Iffo1 – Non-homologous end joining factor IFFO1, Mus musculus

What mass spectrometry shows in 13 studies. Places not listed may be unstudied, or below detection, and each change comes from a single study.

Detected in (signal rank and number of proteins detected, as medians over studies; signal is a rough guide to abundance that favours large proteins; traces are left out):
- epididymal white adipose tissue [#790 of 6700 (2 studies, 630 to 950)]
- subcutaneous white adipose tissue [#940 of 6900 (2 studies, 490 to 1400)]
- gonadal white adipocytes [#1500 of 7600 (1 study)]
- sciatic nerve [#2200 of 6800 (2 studies, 1600 to 2800)]
- brown adipose tissue [#2100 of 6000 (3 studies, 1100 to 3100)]
- primary neurons [#3100 of 9200 (1 study)]
- muscle stem cells [#4600 of 6900 (1 study)]
- thoracic aorta [#5000 of 7900 (1 study)]
- dorsal root ganglion [#5500 of 8800 (2 studies, 5200 to 5900)]
- striatum [#6000 of 8800 (1 study)]

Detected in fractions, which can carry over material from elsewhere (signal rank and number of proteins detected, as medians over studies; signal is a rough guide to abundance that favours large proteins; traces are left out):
- gonadal white adipocytes, culture medium [#240 of 6900 (1 study)]

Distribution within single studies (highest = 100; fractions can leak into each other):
- sciatic nerve 100, dorsal root ganglion 34, dorsal spinal cord 17

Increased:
- cultured dorsal root ganglion explants of adult wild-type mice | oxaliplatin (50 uM, 48 h) vs vehicle | 1.8x (n=4)
- cultured dorsal root ganglion explants of adult wild-type mice | oxaliplatin (25 uM, 48 h) vs vehicle | 1.8x (n=4)

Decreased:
- medium conditioned for 24 h by gonadal white adipose tissue adipocytes from high-fat-diet-fed mice | medium from Atg7 knockout adipocytes vs medium from wild type adipocytes, both on high-fat diet | 4.8x (n=4)

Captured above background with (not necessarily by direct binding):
- biotinylated proteins captured from hippocampal CA1 pyramidal neurons of mice | PSD95 intrabody-TurboID vs control TurboID, wild-type mice, 1 month | 2.9x (n=4)
- biotinylated proteins captured from hippocampal CA1 pyramidal neurons of mice | Homer1 intrabody-TurboID vs control TurboID | 4.7x (n=4)